Title: IFT140 A974V versus wild-type IFT140 pull-downs from human HEK293 cells

Intraflagellar transport complex A, of which IFT140 is a subunit, is needed for retrograde movement along cilia and for bringing membrane proteins into them. Tagged IFT140 carrying the A974V missense variant or the wild-type sequence was stably expressed in HEK293 cells and purified on Strep-Tactin beads to compare bound proteins.

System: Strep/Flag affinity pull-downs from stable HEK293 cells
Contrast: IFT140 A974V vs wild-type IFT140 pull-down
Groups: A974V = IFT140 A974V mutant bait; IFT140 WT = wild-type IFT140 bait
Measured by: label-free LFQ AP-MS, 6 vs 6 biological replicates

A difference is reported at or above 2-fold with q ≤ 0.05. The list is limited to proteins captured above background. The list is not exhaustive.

Of 3009 proteins compared, 1 was higher and none lower in “A974V” than in “IFT140 WT”.

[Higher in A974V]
Gene	Protein name	Fold	q
IFT140	Intraflagellar transport protein 140 homolog	2.4x	6e-07

The IFT140 bait itself passes the test, recovered at higher levels for A974V. The other IFT-A subunits do not pass the test for change, so this variant shows no clear disturbance of complex binding in this assay.